== TG 16:0_18:0_18:0 ==

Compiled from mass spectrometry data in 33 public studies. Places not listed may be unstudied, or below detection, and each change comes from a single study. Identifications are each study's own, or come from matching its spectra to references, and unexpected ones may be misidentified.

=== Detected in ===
* blood plasma (Homo sapiens); 3 studies
* liver (Mus musculus); 3 studies
* left ventricle (Homo sapiens); 2 studies
* MIA PaCa-2 cells (Homo sapiens); 2 studies
* brain (Mus musculus); 2 studies
* blood plasma (Mus musculus); 2 studies
* right ventricle (Ovis aries); 2 studies
* Abram cells (Canis lupus familiaris); 1 study
* Angus cells (Canis lupus familiaris); 1 study
* Bliley cells (Canis lupus familiaris); 1 study
* C2 cells (Canis lupus familiaris); 1 study
* CML10C2 cells (Canis lupus familiaris); 1 study
* CML6M cells (Canis lupus familiaris); 1 study
* CMT12 cells (Canis lupus familiaris); 1 study
* CMT27 cells (Canis lupus familiaris); 1 study
* CTAC cells (Canis lupus familiaris); 1 study
* D17 cells (Canis lupus familiaris); 1 study
* DH82 cells (Canis lupus familiaris); 1 study
* Den-HSA cells (Canis lupus familiaris); 1 study
* Gracie cells (Canis lupus familiaris); 1 study
* HMPOS cells (Canis lupus familiaris); 1 study
* Jones cells (Canis lupus familiaris); 1 study
* Kinsey cells (Canis lupus familiaris); 1 study
* McKinley cells (Canis lupus familiaris); 1 study
* Moresco cells (Canis lupus familiaris); 1 study
* Nike cells (Canis lupus familiaris); 1 study
* OSA8 cells (Canis lupus familiaris); 1 study
* PARKS cells (Canis lupus familiaris); 1 study
* STSA-1 cells (Canis lupus familiaris); 1 study
* Tyler1 cells (Canis lupus familiaris); 1 study
* skeletal muscle (Danio rerio); 1 study
* whole body (Haemonchus contortus); 1 study
* dried blood spots (Homo sapiens); 1 study
* blood serum (Homo sapiens); 1 study
* 22Rv1 cells (Homo sapiens); 1 study
* bone (Homo sapiens); 1 study
* HCT116 spheroids (Homo sapiens); 1 study
* HT-29 spheroids (Homo sapiens); 1 study
* U2OS cells (Homo sapiens); 1 study
* PANC-1 cells (Homo sapiens); 1 study
* feces (Homo sapiens); 1 study
* white adipose tissue (Homo sapiens); 1 study
* adrenal gland (Mus musculus); 1 study
* brown adipose tissue (Mus musculus); 1 study
* kidney (Mus musculus); 1 study
* small intestine (Mus musculus); 1 study
* blood serum (Mus musculus); 1 study
* lung (Mus musculus); 1 study
* bone marrow myeloid cells (Mus musculus); 1 study
* liver tumor (Mus musculus); 1 study
* CD8+ T cells (Mus musculus); 1 study
* mPDAC1 cells (Mus musculus); 1 study
* pancreatic tumor cancer cells (Mus musculus); 1 study
* pancreatic cancer cells (Mus musculus); 1 study
* perigonadal white adipose tissue (Mus musculus); 1 study
* blood plasma (Rattus norvegicus); 1 study

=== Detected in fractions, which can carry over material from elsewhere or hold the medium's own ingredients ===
* skeletal muscle, mitochondria (Mus musculus); 1 study
* blood plasma, lipoprotein fractions (Mus musculus); 1 study

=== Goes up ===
* after meal vs before meal, control low-fat diet [blood plasma of rats fed a low-fat control diet]: 2-fold (n=10)
* after meal vs before meal, high-fat diet [blood plasma of rats fed a high-fat diet]: 1.7-fold (n=10)
* high-fat diet vs low-fat control diet, before meal [blood plasma of rats fed a high-fat diet vs blood plasma of rats fed a low-fat control diet]: 4.2-fold (n=10)
* high-fat diet vs low-fat control diet, after meal [blood plasma of rats fed a high-fat diet vs blood plasma of rats fed a low-fat control diet]: 3.4-fold (n=10)
* dimerizer (24 h) vs untreated [human U2OS osteosarcoma cells expressing Dmr-PERK]: 1.7-fold (n=3)

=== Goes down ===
* pansteatitis vs healthy, in males [adipose tissue of wild-caught male Mozambique tilapia from Loskop Dam]: 3.9-fold (n=9)
* diabetes vs non-diabetic controls [serum from older men]: 6-fold (n=5)
* Fads2 knockout vs wild type [brown adipose tissue of 8-10 week old male C57BL/6J mice]: 3-fold (n=3)
* arginine supplementation (1.149 mM) vs none, in TIFM with lipid-replete serum [KrasG12D; Trp53-null mouse pancreatic ductal adenocarcinoma cells (mPDAC1) cultured in TIFM supplemented with 1.149 mM arginine vs KrasG12D; Trp53-null mouse pancreatic ductal adenocarcinoma cells (mPDAC1) cultured in TIFM]: 1.7-fold (n=3)